== NUMBL (Numb-like protein) in Homo sapiens [Q9Y6R0] (entries 1 to 185 of 371) ==

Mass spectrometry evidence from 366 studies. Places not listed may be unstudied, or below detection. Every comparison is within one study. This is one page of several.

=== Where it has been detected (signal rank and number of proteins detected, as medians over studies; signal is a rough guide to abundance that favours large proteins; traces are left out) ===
myotubes | rank 740 of 4800 (1 study)
cultured adipocytes | rank 830 of 6000 (1 study)
CA1 region of hippocampus | rank 880 of 5300 (1 study)
entorhinal cortex | rank 910 of 4800 (1 study)
prefrontal cortex | rank 1300 of 8500 (1 study)
perirhinal cortex | rank 1000 of 4900 (1 study)
hippocampus | rank 960 of 4100 (4 studies, 850 to 1200)
hippocampal graft (Homo sapiens with Mus musculus) | rank 1400 of 7600 (1 study)
dentate gyrus | rank 1200 of 4900 (1 study)
frontal cortex | rank 1300 of 5500 (2 studies, 1200 to 1500)
tonsil | rank 1400 of 5000 (1 study)
cerebral cortex | rank 1500 of 5500 (5 studies, 1100 to 1800)
iPSC-derived dopaminergic neurons | rank 2000 of 8800 (1 study)
temporal cortex | rank 1500 of 4800 (2 studies, 1300 to 1700)
premotor cortex | rank 1300 of 3700 (1 study)
iPSC-derived neurons | rank 1900 of 7500 (4 studies, 1700 to 4100)
glioblastoma tumor | rank 1300 of 3100 (1 study)
iPSC-derived astrocytes | rank 2000 of 6800 (4 studies, 1800 to 2300)
HaCaT cells (Homo sapiens with Human alphaherpesvirus 1) | rank 2000 of 6600 (1 study)
middle temporal gyrus | rank 1500 of 3200 (1 study)
white matter | rank 2200 of 6900 (1 study)
Mast97 cells | rank 2500 of 8700 (1 study)
MAST109 cells | rank 2500 of 8700 (1 study)
brain | rank 1800 of 4700 (5 studies, 1100 to 3300)
MRC-5 cells | rank 2100 of 5900 (1 study)
A-498 cells | rank 2400 of 7400 (1 study)
KCNR cells | rank 2600 of 8700 (1 study)
thoracic aorta | rank 2300 of 6800 (1 study)
coronary artery endothelial cells | rank 2000 of 4800 (2 studies, 1800 to 2100)
LS180 cells | rank 3000 of 11000 (1 study)
Hs 578T cells | rank 2200 of 5800 (1 study)
valve interstitial cells | rank 2500 of 7600 (1 study)
MRC-5 cells (Homo sapiens with Simian adenovirus Y25 with Severe acute respiratory syndrome coronavirus 2) | rank 2300 of 5900 (1 study)
H1299 cells | rank 2600 of 7500 (2 studies, 2500 to 2600)
A549 cells (Homo sapiens with Simian adenovirus Y25 with Severe acute respiratory syndrome coronavirus 2) | rank 2400 of 6400 (1 study)
cortical organoids | rank 2200 of 5500 (2 studies, 2200 to 2300)
substantia nigra | rank 2200 of 5000 (2 studies, 1800 to 2500)
skin fibroblasts | rank 2000 of 4100 (7 studies, 1500 to 2300)
HK-2 cells (Homo sapiens with Severe acute respiratory syndrome coronavirus 2) | rank 2000 of 4300 (1 study)
coronary artery smooth muscle cells | rank 1800 of 3400 (1 study)
iPSC-derived neuronal cells | rank 2700 of 7600 (1 study)
EA.hy926 cells | rank 2800 of 7900 (2 studies, 1800 to 3700)
iPSC-derived macrophages | rank 2100 of 4500 (2 studies, 1700 to 2600)
BT-549 cells | rank 2700 of 7500 (1 study)
sensorimotor cortex | rank 1800 of 3200 (1 study)
A431 cells | rank 2900 of 8000 (2 studies, 1300 to 4400)
SU.86.86 cells | rank 2900 of 7900 (1 study)
lentoid bodies | rank 3000 of 8700 (1 study)
A549-ACE2 cells (Homo sapiens with Severe acute respiratory syndrome coronavirus 2) | rank 2600 of 6300 (1 study)
induced neurons | rank 2900 of 7600 (3 studies, 1700 to 3300)
AC16 cells (Homo sapiens with Severe acute respiratory syndrome coronavirus 2) | rank 2200 of 4400 (1 study)
SaOS-2 cells | rank 2400 of 5400 (2 studies, 1200 to 3700)
cardiac fibroblasts | rank 2100 of 3900 (1 study)
motor cortex | rank 1900 of 3000 (1 study)
aortic smooth muscle cells | rank 2500 of 5300 (1 study)
MD55A3 cells | rank 3000 of 7700 (1 study)
mesenchymal stem cells | rank 2800 of 6800 (3 studies, 2000 to 4600)
SW480 cells | rank 3000 of 7700 (4 studies, 340 to 5700)
AGS cells | rank 2500 of 5300 (3 studies, 2300 to 3900)
LX-2 cells | rank 2900 of 7300 (2 studies, 1900 to 4000)
cholangiocytes | rank 3000 of 7500 (1 study)
BLM cells | rank 3000 of 7700 (1 study)
colon organoids | rank 2900 of 6800 (1 study)
iPSC-derived midbrain dopaminergic neurons | rank 2900 of 6800 (2 studies, 2300 to 3400)
dental pulp stem cells | rank 2300 of 4400 (1 study)
temporal lobe | rank 2100 of 3800 (1 study)
ERα-CALUX cells | rank 2400 of 4700 (1 study)
fibroblasts (Homo sapiens with Murine respirovirus) | rank 3000 of 7300 (1 study)
SNU-387 cells | rank 2800 of 6300 (2 studies, 1600 to 4100)
cancer-associated fibroblasts | rank 2900 of 6700 (2 studies, 2600 to 3200)
KURAMOCHI cells | rank 2500 of 5100 (1 study)
cerebellum | rank 2200 of 3900 (1 study)
HFF-1 cells | rank 3100 of 7200 (2 studies, 2800 to 3300)
foreskin fibroblasts | rank 3100 of 7200 (1 study)
pancreatic stellate cells | rank 2400 of 4200 (1 study)
bone marrow mesenchymal stromal cells | rank 2600 of 4800 (2 studies, 2100 to 3100)
fibroblasts | rank 3100 of 6800 (5 studies, 2500 to 4100)
synovial fibroblasts | rank 2900 of 6000 (1 study)
MDA-MB-231 cells | rank 3700 of 9400 (3 studies, 2500 to 6500)
dermal fibroblasts | rank 2900 of 5800 (7 studies, 2100 to 4400)
jejunal enterocytes | rank 3000 of 6200 (1 study)
A549-ACE2 cells | rank 3000 of 6300 (1 study)
trophectoderm-like cells | rank 3600 of 8600 (1 study)
U2OS cells | rank 3300 of 7500 (8 studies, middle half 3100 to 3700)
embryonic stem cells | rank 3700 of 9000 (1 study)
IMR-90 cells | rank 3400 of 7500 (1 study)
TIG-3 cells | rank 3200 of 6700 (1 study)
SK-N-SH cells (Homo sapiens with Severe acute respiratory syndrome coronavirus 2) | rank 2700 of 4600 (1 study)
DU145 cells | rank 3100 of 6200 (2 studies, 2000 to 4200)
myoblasts | rank 2300 of 3400 (1 study)
D283 Med cells | rank 3900 of 9600 (1 study)
glioblastoma cells | rank 3400 of 7200 (3 studies, 3200 to 4400)
prostate cancer organoids | rank 3400 of 7100 (1 study)
iPSC-derived astrocytes (Homo sapiens with JC polyomavirus) | rank 3500 of 7600 (1 study)
OVCAR-8 cells | rank 3100 of 6000 (3 studies, 1500 to 4100)
myoblasts (Homo sapiens with Zika virus) | rank 2300 of 3300 (1 study)
MIA PaCa-2 cells | rank 3200 of 6500 (6 studies, 1400 to 4700)
Huh7 cells (Homo sapiens with Severe acute respiratory syndrome coronavirus 2) | rank 2600 of 4200 (1 study)
SH-SY5Y cells | rank 3800 of 8400 (7 studies, 2300 to 4500)
A549 cells (Homo sapiens with Influenza A virus) | rank 3900 of 8800 (2 studies, 3200 to 4500)
T47D cells | rank 2500 of 3800 (1 study)
iPSC-derived cardiomyocytes | rank 3300 of 6500 (1 study)
mesangial cells | rank 3400 of 6800 (1 study)
Merkel cell carcinoma xenograft tumor (Homo sapiens with Mus musculus) | rank 4300 of 11000 (1 study)
SK-OV-3 cells | rank 2900 of 4800 (1 study)
iPSC-derived cortical neurons | rank 3100 of 5500 (2 studies, 2900 to 3200)
HepG2 cells | rank 3800 of 8100 (2 studies, 3400 to 4100)
A549-hACE2 cells | rank 3400 of 6700 (1 study)
occipital cortex | rank 2600 of 3800 (1 study)
pericytes | rank 3400 of 6500 (1 study)
A549-hACE2 cells (Homo sapiens with Severe acute respiratory syndrome coronavirus 2) | rank 3400 of 6700 (1 study)
pancreatic stroma | rank 3100 of 5300 (1 study)
A549 cells | rank 3600 of 7300 (15 studies, middle half 2800 to 4300)
endothelial colony forming cells | rank 3900 of 8300 (1 study)
aortic valve | rank 2600 of 3800 (1 study)
THP-1 macrophages | rank 3200 of 5600 (3 studies, 3100 to 4300)
soleus muscle | rank 3200 of 5800 (1 study)
brain microvascular endothelial cells | rank 3500 of 6500 (2 studies, 3400 to 3600)
SK-MEL-28 cells | rank 4400 of 11000 (1 study)
jejunal mucosa | rank 3400 of 6400 (1 study)
cerebral organoids | rank 3700 of 7500 (3 studies, 3000 to 4000)
HT-29 cells | rank 4100 of 9100 (3 studies, 3200 to 5100)
U-87 MG cells | rank 3800 of 7900 (2 studies, 3700 to 4000)
IGROV1 cells | rank 3100 of 5200 (1 study)
pericytes (Homo sapiens with Severe acute respiratory syndrome coronavirus 2) | rank 3500 of 6500 (1 study)
SK-MEL-147 cells | rank 3900 of 8000 (1 study)
pancreatic tumor | rank 4000 of 8200 (2 studies, 3100 to 4900)
cancer cell lines | rank 3700 of 6900 (2 studies, 2800 to 4500)
MCF7 cells | rank 3900 of 7800 (5 studies, 2700 to 4700)
pericytes (Homo sapiens with Human immunodeficiency virus 1 with Severe acute respiratory syndrome coronavirus 2) | rank 3600 of 6500 (1 study)
MCF10A cells | rank 3800 of 7400 (3 studies, 3500 to 4000)
KM12SM cells | rank 3600 of 6700 (1 study)
KM12C cells | rank 3600 of 6800 (1 study)
K562 cells | rank 3700 of 7100 (7 studies, 1900 to 4700)
blood outgrowth endothelial cells | rank 4100 of 8300 (1 study)
NCI-H2030 cells | rank 3500 of 6200 (1 study)
exocrine pancreas parenchyma | rank 3400 of 5900 (1 study)
NB1 cells | rank 4100 of 8300 (2 studies, 4000 to 4100)
kidney tubular epithelial cells | rank 4300 of 9200 (1 study)
BJ-5ta cells | rank 3600 of 6400 (1 study)
liver sinusoidal endothelial cells | rank 3700 of 6800 (1 study)
SW1990 cells | rank 3800 of 7000 (1 study)
liver endothelial cells | rank 4200 of 8400 (1 study)
iPSC-derived neural cells | rank 4100 of 8300 (1 study)
HUVEC | rank 4200 of 8500 (3 studies, 2500 to 5100)
jejunal enteroids | rank 3700 of 6700 (1 study)
hTERT RPE-1 cells | rank 4000 of 7800 (2 studies, 3700 to 4300)
choroid plexus organoids | rank 3600 of 6300 (1 study)
1BR3-hTERT cells | rank 4000 of 7400 (1 study)
BE(2)-C cells | rank 4000 of 7400 (1 study)
HCT116 cells | rank 4100 of 7800 (9 studies, middle half 3600 to 5300)
1321N1 cells | rank 4800 of 11000 (1 study)
hepatic stellate cells | rank 3700 of 6400 (1 study)
articular chondrocytes | rank 4000 of 7200 (1 study)
HEK293T cells | rank 4200 of 7800 (11 studies, middle half 3400 to 4400)
NCI-H929 cells | rank 4400 of 8500 (1 study)
ARPE-19 cells | rank 3900 of 6600 (2 studies, 2700 to 5100)
Flp-In T-REx 293 cells | rank 4400 of 8300 (1 study)
NCI-H1975 cells | rank 4300 of 7900 (1 study)
bone marrow mesenchymal stem cells | rank 4000 of 7100 (1 study)
22Rv1 cells | rank 3400 of 5100 (1 study)
osteoblasts | rank 4000 of 7100 (1 study)
MEL202 R625G-DEG cells | rank 4300 of 7900 (1 study)
lung endothelial cells | rank 4500 of 8500 (1 study)
PC-3 cells | rank 4100 of 7200 (4 studies, 3800 to 4900)
SKOV3-IP1 cells | rank 3900 of 6300 (1 study)
skin | rank 3600 of 5400 (1 study)
HT-1080 cells | rank 4500 of 8500 (2 studies, 3600 to 5400)
induced pluripotent stem cells | rank 4400 of 7900 (8 studies, middle half 3800 to 5100)
A2780 cells | rank 4300 of 7600 (2 studies, 3600 to 4900)
osteosarcoma cells | rank 4100 of 7100 (1 study)
THP-1 macrophages (Homo sapiens with Vaccinia virus) | rank 4200 of 7200 (1 study)
SK-N-BE(2) cells | rank 4100 of 6800 (2 studies, 3900 to 4200)
iPSC-derived endothelial cells | rank 4000 of 6700 (1 study)
neural stem cells | rank 4500 of 8400 (2 studies, 3400 to 5700)
giant cell tumor of bone cells | rank 4200 of 7000 (1 study)
brain organoids (Homo sapiens with Oropouche virus) | rank 3600 of 5200 (1 study)
A375 cells | rank 4500 of 8000 (4 studies, 2900 to 5400)
brain endothelial cells | rank 4600 of 8500 (1 study)
HCCLM3 cells | rank 3800 of 5800 (1 study)
aortic endothelial cells | rank 4800 of 8600 (1 study)
cardiac endothelial cells | rank 4700 of 8400 (1 study)
T-ALL cells | rank 4400 of 7500 (1 study)
kidney endothelial cells | rank 4700 of 8500 (1 study)
HFFF-TERT fibroblasts (Homo sapiens with human cytomegalovirus) | rank 4000 of 5800 (1 study)